## Mus musculus WW domain-containing transcription regulator protein 1 (Wwtr1)

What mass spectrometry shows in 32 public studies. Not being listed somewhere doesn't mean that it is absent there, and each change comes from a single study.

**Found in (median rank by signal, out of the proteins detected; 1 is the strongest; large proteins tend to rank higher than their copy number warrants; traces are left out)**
* podocytes; rank 2500 of 7400 (1 study)
* ML-1 cells; rank 2900 of 7000 (1 study)
* muscle stem cells; rank 3100 of 6900 (1 study)
* glomerulus; rank 3000 of 6300 (1 study)
* pancreatic cancer cells; rank 3300 of 7100 (1 study)
* small cell lung cancer cells; rank 3000 of 5700 (1 study)
* mIMCD3 cells; rank 3000 of 5400 (1 study)
* primary myoblasts; rank 3300 of 6000 (1 study)
* kidney medullary cells; rank 2800 of 4200 (1 study)
* lung; rank 4300 of 9100 (3 studies, 3700 to 6800)
* ovary; rank 4200 of 7900 (1 study)
* kidney; rank 3800 of 6300 (2 studies, 3500 to 4100)
* visceral adipose tissue; rank 4600 of 8700 (1 study)
* embryonic fibroblasts; rank 4500 of 7600 (6 studies, 2600 to 6000)
* NIH-3T3 cells; rank 4600 of 6800 (2 studies, 4500 to 4600)
* subcutaneous adipose tissue; rank 5200 of 8700 (1 study)
* B16-F10 cells; rank 4800 of 7400 (1 study)
* glomeruli; rank 5700 of 9700 (1 study)

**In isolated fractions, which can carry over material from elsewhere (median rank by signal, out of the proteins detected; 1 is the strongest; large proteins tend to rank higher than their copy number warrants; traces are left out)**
* embryonic stem cells, chromatin; rank 2300 of 7900 (1 study)

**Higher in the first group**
* interscapular brown adipose tissue of mice | high-fat diet vs normal chow diet | 1.3x (n=4)
* 46C mouse embryonic stem cells | 2i + LIF medium vs serum + LIF medium | 1.7x (n=2)
* allograft tumors of mouse melanoma cells grown in C57BL/6 mice | Ndufs4 knockout vs non-targeting control | 1.5x (n=4)

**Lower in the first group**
* mouse embryonic stem cells (E14TG2a) differentiated towards epiblast-like cells | 48 h of epiblast-like cell induction vs untreated | 1.7x (n=4)

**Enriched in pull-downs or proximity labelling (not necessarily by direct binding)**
* anti-FLAG pull-downs from conditionally immortalized mouse podocytes (hsMPs) expressing 3XFLAG-tagged protein | 3XFLAG-TAZ pull-down vs 3XFLAG-Ruby pull-down | 1100x (n=5)

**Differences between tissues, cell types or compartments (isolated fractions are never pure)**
* Mus musculus nuclear extract | kidney vs liver, ZT4 | 1.8x higher (n=3)
* Mus musculus nuclear extract | kidney vs liver, ZT7 | 2.6x higher (n=3)
* Mus musculus nuclear extract | lung vs liver, ZT7 | 4.3x higher (n=3)